## TBX21 – T-box transcription factor TBX21 in Homo sapiens [Q9UL17]

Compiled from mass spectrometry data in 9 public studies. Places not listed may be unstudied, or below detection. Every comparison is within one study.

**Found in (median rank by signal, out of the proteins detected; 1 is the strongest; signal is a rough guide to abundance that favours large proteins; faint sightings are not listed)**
- CD4+CCR6+ T cells [rank 2500 of 5000 (1 study)]
- peripheral blood mononuclear cells [rank 3200 of 5500 (2 studies)]
- CD8+ CAR-T cells [rank 3500 of 6400 (1 study)]
- T cells [rank 3300 of 5100 (3 studies, 2100 to 3600)]

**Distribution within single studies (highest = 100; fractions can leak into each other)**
- TALL-104 cells 100, CCRF-SB cells 97, SUP-B15 cells 90, CCRF-HSB-2 cells 68, down to 380 cells 4

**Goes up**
- stimulation (anti-CD3/CD28, IL-12, IL-18, 18 h) vs IL-2 only [IL-2 expanded human MAIT cells isolated from blood and cultured]: 2.9× (n=4)